Title: Major facilitator superfamily protein (MUA22.12) in Arabidopsis thaliana

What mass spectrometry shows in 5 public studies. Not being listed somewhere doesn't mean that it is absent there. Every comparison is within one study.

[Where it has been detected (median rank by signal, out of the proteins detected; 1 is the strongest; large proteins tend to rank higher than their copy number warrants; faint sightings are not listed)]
  seed  no. 3100 of 7800 (1 study)
  seedling  no. 2700 of 5300 (2 studies, 1400 to 4000)
  whole plant  no. 7100 of 10000 (1 study)

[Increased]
  Cvi-0 vs Col-0, imbibed seeds, monosomal fraction, in seeds of Arabidopsis thaliana accession Cvi-0 vs seeds of Arabidopsis thaliana accession Col-0: quantified only in Cvi IM mono (n=3)